EGM_09953 EF-hand domain-containing protein, Macaca fascicularis

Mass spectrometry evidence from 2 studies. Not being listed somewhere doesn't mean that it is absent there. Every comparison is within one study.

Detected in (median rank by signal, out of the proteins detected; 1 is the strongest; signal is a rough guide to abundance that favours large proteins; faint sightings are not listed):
* liver: no. 1600 of 4300 (1 study)
* cerebral cortex: no. 1900 of 5300 (1 study)
* spinal cord: no. 1900 of 5200 (1 study)